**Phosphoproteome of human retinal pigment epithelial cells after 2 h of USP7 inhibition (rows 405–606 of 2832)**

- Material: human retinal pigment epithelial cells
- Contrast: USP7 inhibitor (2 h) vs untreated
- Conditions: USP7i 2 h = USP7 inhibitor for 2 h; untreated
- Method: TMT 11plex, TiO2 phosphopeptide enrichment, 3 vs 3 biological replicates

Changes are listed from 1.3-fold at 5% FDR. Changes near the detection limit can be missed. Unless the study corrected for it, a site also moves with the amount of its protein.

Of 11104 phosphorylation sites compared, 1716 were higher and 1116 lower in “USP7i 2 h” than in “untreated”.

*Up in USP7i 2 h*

| gene name | site | protein id | protein | fold change | consistent replicates | q |
| --- | --- | --- | --- | --- | --- | --- |
| LDHB | S320 | P07195 | L-lactate dehydrogenase B chain | 2.3x | 3/3 | 0.0003 |
| MBD1 | T570 | Q9UIS9 | Methyl-CpG-binding domain protein 1 | 2.3x | 3/3 | 8e-05 |
| RPS6KA4 | S678 | O75676 | Ribosomal protein S6 kinase alpha-4 | 2.3x | 3/3 | 3e-05 |
| TGS1 | S438 | Q96RS0 | Trimethylguanosine synthase | 2.3x | 3/3 | 4e-05 |
| RIN1 | S461 | Q13671 | Ras and Rab interactor 1 | 2.3x | 3/3 | 2e-05 |
| SLAIN2 | S413 | Q9P270 | SLAIN motif-containing protein 2 | 2.3x | 3/3 | 0.0002 |
| H1-4/H1-3 | S36 | P10412 | Histone H1.4 | 2.3x | 3/3 | 0.0007 |
| PSMD11 | S23 | O00231 | 26S proteasome non-ATPase regulatory subunit 11 | 2.3x | 3/3 | 0.0007 |
| KIAA1671 | S1757 and/or S1760 | Q9BY89 | Uncharacterized protein KIAA1671 | 2.3x | 3/3 | 2e-05 |
| TUBA1B/TUBA1A/TUBA3D/… | S54 | P68363 | Tubulin alpha-1B chain | 2.3x | 3/3 | 9e-05 |
| DYNC1LI1 | T513 | Q9Y6G9 | Cytoplasmic dynein 1 light intermediate chain 1 | 2.3x | 3/3 | 1e-05 |
| NUMA1 | S2026 | Q14980 | Nuclear mitotic apparatus protein 1 | 2.3x | 3/3 | 0.002 |
| LMO7 | S280 | Q8WWI1 | LIM domain only protein 7 | 2.3x | 3/3 | 0.0002 |
| EEF2 | S502 | P13639 | Elongation factor 2 | 2.3x | 3/3 | 0.0004 |
| DDX50 | S613 | Q9BQ39 | ATP-dependent RNA helicase DDX50 | 2.3x | 3/3 | 9e-05 |
| IFI16 | S670 | Q16666 | Gamma-interferon-inducible protein 16 | 2.3x | 3/3 | 9e-05 |
| CALD1 | S783 | Q05682 | Caldesmon | 2.3x | 3/3 | 0.0002 |
| DPYSL2 | S518 | Q16555 | Dihydropyrimidinase-related protein 2 | 2.3x | 3/3 | 0.0002 |
| SNW1 | S33 | Q13573 | SNW domain-containing protein 1 | 2.2x | 3/3 | 7e-05 |
| SPIN1 | S38 | Q9Y657 | Spindlin-1 | 2.2x | 3/3 | 6e-05 |
| LRCH3 | S419 | Q96II8 | DISP complex protein LRCH3 | 2.2x | 3/3 | 3e-05 |
| AKAP10 | S7 | O43572 | A-kinase anchor protein 10, mitochondrial | 2.2x | 3/3 | 0.0005 |
| RETREG3 | S28 | Q86VR2 | Reticulophagy regulator 3 | 2.2x | 3/3 | 1e-05 |
| PPP2CA/PPP2CB | S212 | P67775 | Serine/threonine-protein phosphatase 2A catalytic subunit alpha isoform | 2.2x | 3/3 | 0.0001 |
| RSL1D1 | S474 | O76021 | Ribosomal L1 domain-containing protein 1 | 2.2x | 3/3 | 0.02 |
| HNRNPA3 | S112 | P51991 | Heterogeneous nuclear ribonucleoprotein A3 | 2.2x | 3/3 | 0.0005 |
| RREB1 | S1167 | Q92766 | Ras-responsive element-binding protein 1 | 2.2x | 3/3 | 0.0002 |
| PPP1R18 | S224 | Q6NYC8 | Phostensin | 2.2x | 3/3 | 1e-05 |
| MTHFD1 | S490 | P11586 | C-1-tetrahydrofolate synthase, cytoplasmic | 2.2x | 3/3 | 0.001 |
| RPL29 | S31 | P47914 | Large ribosomal subunit protein eL29 | 2.2x | 3/3 | 0.009 |
| NCKAP5L | S767 | Q9HCH0 | Nck-associated protein 5-like | 2.2x | 3/3 | 0.0003 |
| TUBA1B/TUBA1A/TUBA1C | T80 | P68363 | Tubulin alpha-1B chain | 2.2x | 3/3 | 0.0001 |
| TRA2A | S236 | Q13595 | Transformer-2 protein homolog alpha | 2.2x | 3/3 | 0.003 |
| SARS1 | S491 | P49591 | Serine--tRNA ligase, cytoplasmic | 2.2x | 3/3 | 0.007 |
| RBM7 | S137 | Q9Y580 | RNA-binding protein 7 | 2.2x | 3/3 | 0.0002 |
| AARSD1 | S174 | Q9BTE6 | Alanyl-tRNA editing protein Aarsd1 | 2.2x | 3/3 | 9e-06 |
| GAK | S73 | O14976 | Cyclin-G-associated kinase | 2.2x | 3/3 | 3e-05 |
| MAP1B | S561 | P46821 | Microtubule-associated protein 1B | 2.2x | 3/3 | 0.004 |
| PPFIBP1 | T798 | Q86W92 | Liprin-beta-1 | 2.2x | 3/3 | 1e-05 |
| SARM1 | S572 | Q6SZW1 | NAD(+) hydrolase SARM1 | 2.2x | 3/3 | 0.002 |
| IRF2BPL | S540 | Q9H1B7 | Probable E3 ubiquitin-protein ligase IRF2BPL | 2.2x | 3/3 | 0.002 |
| PPFIBP1 | S794 | Q86W92 | Liprin-beta-1 | 2.2x | 3/3 | 2e-05 |
| NEDD1 | S411 | Q8NHV4 | Protein NEDD1 | 2.2x | 3/3 | 4e-05 |
| MAGED2 | T72 | Q9UNF1 | Melanoma-associated antigen D2 | 2.2x | 3/3 | 0.04 |
| FNBP4 | T517 | Q8N3X1 | Formin-binding protein 4 | 2.2x | 3/3 | 0.0001 |
| SLC43A3 | S248 | Q8NBI5 | Equilibrative nucleobase transporter 1 | 2.2x | 3/3 | 0.002 |
| PSMD1 | T273 | Q99460 | 26S proteasome non-ATPase regulatory subunit 1 | 2.2x | 3/3 | 3e-05 |
| ZC3H3 | S810 | Q8IXZ2 | Zinc finger CCCH domain-containing protein 3 | 2.2x | 3/3 | 0.0009 |
| XRCC6 | S520 | P12956 | X-ray repair cross-complementing protein 6 | 2.2x | 3/3 | 0.002 |
| MARCKSL1 | T148 | P49006 | MARCKS-related protein | 2.2x | 3/3 | 1e-05 |
| SPTBN1 | S2358 | Q01082 | Spectrin beta chain, non-erythrocytic 1 | 2.2x | 3/3 | 0.005 |
| PRKRA | T171 | O75569 | Interferon-inducible double-stranded RNA-dependent protein kinase activator A | 2.2x | 3/3 | 0.004 |
| ANKLE2 | S268 | Q86XL3 | Ankyrin repeat and LEM domain-containing protein 2 | 2.2x | 3/3 | 6e-05 |
| DPYSL2 | S517 | Q16555 | Dihydropyrimidinase-related protein 2 | 2.1x | 3/3 | 0.0002 |
| AP3D1 | S688 | O14617 | AP-3 complex subunit delta-1 | 2.1x | 3/3 | 0.006 |
| CD2AP | T254 | Q9Y5K6 | CD2-associated protein | 2.1x | 3/3 | 7e-05 |
| ARHGAP22 | S686 | Q7Z5H3 | Rho GTPase-activating protein 22 | 2.1x | 3/3 | 0.003 |
| APBB2 | S123 | Q92870 | Amyloid beta precursor protein binding family B member 2 | 2.1x | 3/3 | 0.003 |
| CIT | S1343 | O14578 | Citron Rho-interacting kinase | 2.1x | 3/3 | 0.0003 |
| SPTAN1 | S1031 | Q13813 | Spectrin alpha chain, non-erythrocytic 1 | 2.1x | 3/3 | 0.0002 |
| LMO7 | S751 | Q8WWI1 | LIM domain only protein 7 | 2.1x | 3/3 | 0.01 |
| AKAP12 | S290 | Q02952 | A-kinase anchor protein 12 | 2.1x | 3/3 | 0.0002 |
| GEMIN8 | S185 | Q9NWZ8 | Gem-associated protein 8 | 2.1x | 3/3 | 0.0002 |
| TRIOBP | S1796 | Q9H2D6 | TRIO and F-actin-binding protein | 2.1x | 3/3 | 6e-05 |
| RPL26 | T139 | P61254 | Large ribosomal subunit protein uL24 | 2.1x | 3/3 | 2e-05 |
| PCM1 | S1335 | Q15154 | Pericentriolar material 1 protein | 2.1x | 3/3 | 0.0003 |
| TCEAL3/TCEAL6/TCEAL5 | S125 | Q969E4 | Transcription elongation factor A protein-like 3 | 2.1x | 3/3 | 2e-05 |
| RAB34 | S244 | Q9BZG1 | Ras-related protein Rab-34 | 2.1x | 3/3 | 0.0001 |
| NOP56 | S563 | O00567 | Nucleolar protein 56 | 2.1x | 3/3 | 0.005 |
| HNRNPA1/HNRNPA1L2 | S22 | P09651 | Heterogeneous nuclear ribonucleoprotein A1 | 2.1x | 3/3 | 8e-05 |
| TRIM56 | T418 | Q9BRZ2 | E3 ubiquitin-protein ligase TRIM56 | 2.1x | 3/3 | 0.002 |
| PDIA6 | S148 | Q15084 | Protein disulfide-isomerase A6 | 2.1x | 3/3 | 0.0009 |
| PTPN12 | T569 and/or S588 | Q05209 | Tyrosine-protein phosphatase non-receptor type 12 | 2.1x | 3/3 | 0.0005 |
| NMD3 | T470 | Q96D46 | 60S ribosomal export protein NMD3 | 2.1x | 3/3 | 2e-05 |
| SNX1 | S188 | Q13596 | Sorting nexin-1 | 2.1x | 3/3 | 0.006 |
| CEP170 | S1212 | Q5SW79 | Centrosomal protein of 170 kDa | 2.1x | 3/3 | 0.0005 |
| CNN3/CNN2 | S9 | Q15417 | Calponin-3 | 2.1x | 3/3 | 0.001 |
| NR3C1 | S134 | P04150 | Glucocorticoid receptor | 2.1x | 3/3 | 0.0004 |
| RPS6KA3 | S415 | P51812 | Ribosomal protein S6 kinase alpha-3 | 2.1x | 3/3 | 0.0008 |
| TUBB/TUBB4B/TUBB2B/… | S322 | P07437 | Tubulin beta chain | 2.1x | 3/3 | 0.0001 |
| USP54 | S582 | Q70EL1 | Ubiquitin carboxyl-terminal hydrolase 54 | 2.1x | 3/3 | 0.0006 |
| CRYBG3 | S2272 and/or S2277 | Q68DQ2 | Very large A-kinase anchor protein | 2.1x | 3/3 | 0.003 |
| GIGYF2 | S30 | Q6Y7W6 | GRB10-interacting GYF protein 2 | 2.1x | 3/3 | 4e-05 |
| RTN4 | S107 | Q9NQC3 | Reticulon-4 | 2.1x | 3/3 | 3e-05 |
| ANKLE2 | S528 | Q86XL3 | Ankyrin repeat and LEM domain-containing protein 2 | 2.1x | 3/3 | 9e-05 |
| PPP1R10 | S398 | Q96QC0 | Serine/threonine-protein phosphatase 1 regulatory subunit 10 | 2.1x | 3/3 | 0.0009 |
| ATL3 | S535 | Q6DD88 | Atlastin-3 | 2.1x | 3/3 | 0.0002 |
| AHNAK | S3412 | Q09666 | Neuroblast differentiation-associated protein AHNAK | 2.1x | 3/3 | 3e-05 |
| PKP2 | S135 | Q99959 | Plakophilin-2 | 2.1x | 3/3 | 0.0006 |
| SH2D4A | S261 | Q9H788 | SH2 domain-containing protein 4A | 2.1x | 3/3 | 8e-05 |
| ZC3H11A | S108 | O75152 | Zinc finger CCCH domain-containing protein 11A | 2.1x | 3/3 | 5e-05 |
| MADD | S1241 | Q8WXG6 | MAP kinase-activating death domain protein | 2.1x | 3/3 | 0.001 |
| LUZP1 | S961 | Q86V48 | Leucine zipper protein 1 | 2.1x | 3/3 | 0.001 |
| STUB1 | S149 | Q9UNE7 | E3 ubiquitin-protein ligase CHIP | 2.1x | 3/3 | 0.0001 |
| EPS15 | S796 | P42566 | Epidermal growth factor receptor substrate 15 | 2.1x | 3/3 | 0.002 |
| MATR3 | S9 | P43243 | Matrin-3 | 2.1x | 3/3 | 0.0004 |
| MTCL1 | S1808 | Q9Y4B5 | Microtubule cross-linking factor 1 | 2.1x | 3/3 | 0.0001 |
| RPL26/RPL26L1 | S31 | P61254 | Large ribosomal subunit protein uL24 | 2.1x | 3/3 | 0.001 |
| IFT88 | S124 | Q13099 | Intraflagellar transport protein 88 homolog | 2.1x | 3/3 | 0.0004 |
| PHB1 | S151 | P35232 | Prohibitin 1 | 2.1x | 3/3 | 2e-05 |
| DCP1A | S523 | Q9NPI6 | mRNA-decapping enzyme 1A | 2.1x | 3/3 | 2e-05 |

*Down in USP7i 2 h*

| gene | site | protein id | protein | fold change | consistent replicates | q |
| --- | --- | --- | --- | --- | --- | --- |
| SRRM2 | S952 | Q9UQ35 | Serine/arginine repetitive matrix protein 2 | 1.9x | 3/3 | 8e-05 |
| TP53BP1 | S1678 | Q12888 | TP53-binding protein 1 | 1.9x | 3/3 | 0.0006 |
| SQSTM1 | S332 | Q13501 | Sequestosome-1 | 1.9x | 3/3 | 0.0001 |
| MTCL2 | S1255 | O94964 | Microtubule cross-linking factor 2 | 1.9x | 3/3 | 8e-05 |
| FNBP4 | S116 | Q8N3X1 | Formin-binding protein 4 | 1.9x | 3/3 | 0.0005 |
| ARHGEF7 | S676 | Q14155 | Rho guanine nucleotide exchange factor 7 | 1.9x | 3/3 | 0.0001 |
| MTMR4 | S629 | Q9NYA4 | Phosphatidylinositol-3,5-bisphosphate 3-phosphatase MTMR4 | 1.9x | 3/3 | 0.001 |
| LARP4 | S597 | Q71RC2 | La-related protein 4 | 1.9x | 3/3 | 0.0003 |
| PHF3 | S283 | Q92576 | PHD finger protein 3 | 1.8x | 3/3 | 0.002 |
| SRRM2 | S875 | Q9UQ35 | Serine/arginine repetitive matrix protein 2 | 1.8x | 3/3 | 0.0005 |
| ARHGAP11A | S875 | Q6P4F7 | Rho GTPase-activating protein 11A | 1.8x | 3/3 | 0.003 |
| SEC23IP | S636 | Q9Y6Y8 | SEC23-interacting protein | 1.8x | 3/3 | 0.01 |
| GAS2L1 | T220 | Q99501 | GAS2-like protein 1 | 1.8x | 3/3 | 0.0003 |
| ATRX | T1529 | P46100 | Transcriptional regulator ATRX | 1.8x | 3/3 | 9e-05 |
| TERF2 | S365 | Q15554 | Telomeric repeat-binding factor 2 | 1.8x | 3/3 | 0.009 |
| RSF1 | S622 | Q96T23 | Remodeling and spacing factor 1 | 1.8x | 3/3 | 0.0007 |
| STMN1 | S16 | P16949 | Stathmin | 1.8x | 3/3 | 0.0008 |
| ARAF | S257 | P10398 | Serine/threonine-protein kinase A-Raf | 1.8x | 3/3 | 0.0009 |
| NCOR1 | S172 | O75376 | Nuclear receptor corepressor 1 | 1.8x | 3/3 | 0.008 |
| YTHDC1 | S119 | Q96MU7 | YTH domain-containing protein 1 | 1.8x | 3/3 | 0.001 |
| MKI67 | S2528 | P46013 | Proliferation marker protein Ki-67 | 1.8x | 3/3 | 0.0001 |
| SCRIB | S1306 and/or S1309 | Q14160 | Protein scribble homolog | 1.8x | 3/3 | 0.001 |
| PNN | S100 | Q9H307 | Pinin | 1.8x | 3/3 | 4e-05 |
| SQSTM1 | S328 | Q13501 | Sequestosome-1 | 1.8x | 3/3 | 0.0001 |
| ARHGAP17 | S497 | Q68EM7 | Rho GTPase-activating protein 17 | 1.8x | 3/3 | 0.008 |
| DNAI2 | Y5 | Q9GZS0 | Dynein axonemal intermediate chain 2 | 1.8x | 3/3 | 0.004 |
| ATN1 | S101 | P54259 | Atrophin-1 | 1.8x | 3/3 | 0.002 |
| PPP1R10 | S545 | Q96QC0 | Serine/threonine-protein phosphatase 1 regulatory subunit 10 | 1.8x | 3/3 | 0.0004 |
| MATR3 | S606 | P43243 | Matrin-3 | 1.8x | 3/3 | 7e-05 |
| POLR3C | S33 | Q9BUI4 | DNA-directed RNA polymerase III subunit RPC3 | 1.8x | 3/3 | 0.0006 |
| DLG5 | S1795 | Q8TDM6 | Disks large homolog 5 | 1.8x | 3/3 | 0.0001 |
| NEBL | S870 and/or S874 | O76041 | Nebulette | 1.8x | 3/3 | 0.01 |
| FGD6 | S692 | Q6ZV73 | FYVE, RhoGEF and PH domain-containing protein 6 | 1.8x | 3/3 | 0.002 |
| PML | S518 | P29590 | Protein PML | 1.8x | 3/3 | 0.0002 |
| TUBGCP3 | S896 | Q96CW5 | Gamma-tubulin complex component 3 | 1.8x | 3/3 | 0.006 |
| MAST2 | S92 | Q6P0Q8 | Microtubule-associated serine/threonine-protein kinase 2 | 1.8x | 3/3 | 5e-05 |
| ATF7IP | S445 | Q6VMQ6 | Activating transcription factor 7-interacting protein 1 | 1.8x | 3/3 | 0.0003 |
| VCPIP1 | T770 | Q96JH7 | Deubiquitinating protein VCPIP1 | 1.8x | 3/3 | 0.001 |
| PLEC | S4386 | Q15149 | Plectin | 1.8x | 3/3 | 0.0001 |
| YAP1 | S61 | P46937 | Transcriptional coactivator YAP1 | 1.8x | 3/3 | 0.0003 |
| UHRF1 | S91 | Q96T88 | E3 ubiquitin-protein ligase UHRF1 | 1.8x | 3/3 | 0.0001 |
| PRXL2A | S226 | Q9BRX8 | Peroxiredoxin-like 2A | 1.8x | 3/3 | 0.009 |
| MEPCE | S254 | Q7L2J0 | 7SK snRNA methylphosphate capping enzyme | 1.8x | 3/3 | 0.0005 |
| SEC61B | T30 | P60468 | Protein transport protein Sec61 subunit beta | 1.8x | 3/3 | 0.04 |
| SRRM2 | S871 | Q9UQ35 | Serine/arginine repetitive matrix protein 2 | 1.8x | 3/3 | 0.001 |
| RUNDC1 | S491 | Q96C34 | RUN domain-containing protein 1 | 1.8x | 3/3 | 0.009 |
| EIF3A | S881 | Q14152 | Eukaryotic translation initiation factor 3 subunit A | 1.8x | 3/3 | 0.0009 |
| RIN1 | S333 | Q13671 | Ras and Rab interactor 1 | 1.8x | 3/3 | 7e-05 |
| TAB1 | S7 | Q15750 | TGF-beta-activated kinase 1 and MAP3K7-binding protein 1 | 1.8x | 3/3 | 0.007 |
| NCOA5 | S151 | Q9HCD5 | Nuclear receptor coactivator 5 | 1.8x | 3/3 | 0.001 |
| ZC3H13 | S875 | Q5T200 | Zinc finger CCCH domain-containing protein 13 | 1.8x | 3/3 | 0.0005 |
| YJU2B | S362 | P13994 | Probable splicing factor YJU2B | 1.8x | 3/3 | 0.006 |
| HIRIP3 | T84 and/or S87 | Q9BW71 | HIRA-interacting protein 3 | 1.8x | 3/3 | 0.0005 |
| HERC1 | S1406 | Q15751 | Probable E3 ubiquitin-protein ligase HERC1 | 1.8x | 3/3 | 0.0005 |
| CARHSP1 | T54 | Q9Y2V2 | Calcium-regulated heat-stable protein 1 | 1.8x | 3/3 | 0.005 |
| PALB2 | S660 | Q86YC2 | Partner and localizer of BRCA2 | 1.8x | 3/3 | 0.001 |
| WDR48 | S335 | Q8TAF3 | WD repeat-containing protein 48 | 1.8x | 3/3 | 0.0005 |
| BRD9 | S566 | Q9H8M2 | Bromodomain-containing protein 9 | 1.7x | 3/3 | 0.002 |
| SCAF11 | S338 | Q99590 | Protein SCAF11 | 1.7x | 3/3 | 0.002 |
| DTL | S512 | Q9NZJ0 | Denticleless protein homolog | 1.7x | 3/3 | 0.001 |
| ZC3H13 | S1230 and/or S1232 | Q5T200 | Zinc finger CCCH domain-containing protein 13 | 1.7x | 3/3 | 0.005 |
| HP1BP3 | T461 | Q5SSJ5 | Heterochromatin protein 1-binding protein 3 | 1.7x | 3/3 | 0.0009 |
| MLLT1 | S475 | Q03111 | Protein ENL | 1.7x | 3/3 | 0.002 |
| SLC20A1 | S269 | Q8WUM9 | Sodium-dependent phosphate transporter 1 | 1.7x | 3/3 | 0.0003 |
| YTHDC1 | S120 | Q96MU7 | YTH domain-containing protein 1 | 1.7x | 3/3 | 0.003 |
| ZNF227 | S91 and/or S92 | Q86WZ6 | Zinc finger protein 227 | 1.7x | 3/3 | 0.0005 |
| KIF21A | S1239 | Q7Z4S6 | Kinesin-like protein KIF21A | 1.7x | 3/3 | 0.0004 |
| ALG3 | S13 | Q92685 | Dol-P-Man:Man(5)GlcNAc(2)-PP-Dol alpha-1,3-mannosyltransferase | 1.7x | 3/3 | 0.004 |
| ABL2 | S620 | P42684 | Tyrosine-protein kinase ABL2 | 1.7x | 3/3 | 0.0002 |
| GLCCI1 | S303 | Q86VQ1 | Glucocorticoid-induced transcript 1 protein | 1.7x | 3/3 | 0.0003 |
| TOP2B | S1466 | Q02880 | DNA topoisomerase 2-beta | 1.7x | 3/3 | 0.0002 |
| SRRM2 | S1482 | Q9UQ35 | Serine/arginine repetitive matrix protein 2 | 1.7x | 3/3 | 9e-05 |
| SRRM2 | S1483 | Q9UQ35 | Serine/arginine repetitive matrix protein 2 | 1.7x | 3/3 | 7e-05 |
| KMT2A | S1056 | Q03164 | Histone-lysine N-methyltransferase 2A | 1.7x | 3/3 | 0.0003 |
| ZNF800 | S336 | Q2TB10 | Zinc finger protein 800 | 1.7x | 3/3 | 0.005 |
| CCNYL1 | S344 | Q8N7R7 | Cyclin-Y-like protein 1 | 1.7x | 3/3 | 9e-05 |
| VCPIP1 | S768 | Q96JH7 | Deubiquitinating protein VCPIP1 | 1.7x | 3/3 | 0.0003 |
| LRIG1 | S1069 | Q96JA1 | Leucine-rich repeats and immunoglobulin-like domains protein 1 | 1.7x | 3/3 | 0.0003 |
| TOP2A | S1469 | P11388 | DNA topoisomerase 2-alpha | 1.7x | 3/3 | 0.0001 |
| ZC3H18 | S74 | Q86VM9 | Zinc finger CCCH domain-containing protein 18 | 1.7x | 3/3 | 6e-05 |
| RBM34 | S28 | P42696 | RNA-binding protein 34 | 1.7x | 3/3 | 0.0005 |
| ARHGEF28 | S558 | Q8N1W1 | Rho guanine nucleotide exchange factor 28 | 1.7x | 3/3 | 0.002 |
| IWS1 | S415 and/or S420 | Q96ST2 | Protein IWS1 homolog | 1.7x | 3/3 | 0.007 |
| NUP205 | S1939 | Q92621 | Nuclear pore complex protein Nup205 | 1.7x | 3/3 | 0.0004 |
| ZC3H18 | S67 | Q86VM9 | Zinc finger CCCH domain-containing protein 18 | 1.7x | 3/3 | 6e-05 |
| NUMA1 | S169 | Q14980 | Nuclear mitotic apparatus protein 1 | 1.7x | 3/3 | 0.0002 |
| STK10 | S448 and/or S454 | O94804 | Serine/threonine-protein kinase 10 | 1.7x | 3/3 | 0.006 |
| CMTR1 | S53 | Q8N1G2 | Cap-specific mRNA (nucleoside-2'-O-)-methyltransferase 1 | 1.7x | 3/3 | 0.001 |
| MAP2K2 | T394 | P36507 | Dual specificity mitogen-activated protein kinase kinase 2 | 1.7x | 3/3 | 0.002 |
| KDM3B | S289 | Q7LBC6 | Lysine-specific demethylase 3B | 1.7x | 3/3 | 0.003 |
| NFIB | S265 | O00712 | Nuclear factor 1 B-type | 1.7x | 3/3 | 0.0002 |
| MTDH | S568 | Q86UE4 | Protein LYRIC | 1.7x | 3/3 | 0.0005 |
| ZNF106 | T640 | Q9H2Y7 | Zinc finger protein 106 | 1.7x | 3/3 | 0.007 |
| ZNF609 | S560 | O15014 | Zinc finger protein 609 | 1.7x | 3/3 | 0.0009 |
| FBXW11 | S65 | Q9UKB1 | F-box/WD repeat-containing protein 11 | 1.7x | 3/3 | 0.009 |
| UBE4B | S105 | O95155 | Ubiquitin conjugation factor E4 B | 1.7x | 3/3 | 0.0007 |
| INCENP | S481 | Q9NQS7 | Inner centromere protein | 1.7x | 3/3 | 0.004 |
| PML | S527 | P29590 | Protein PML | 1.7x | 3/3 | 0.0002 |
| ITPRID2 | S641 | P28290 | Protein ITPRID2 | 1.7x | 3/3 | 0.003 |
| STARD13 | S133 | Q9Y3M8 | StAR-related lipid transfer protein 13 | 1.7x | 3/3 | 0.0003 |
| BUD13 | S354 | Q9BRD0 | BUD13 homolog | 1.7x | 3/3 | 0.0002 |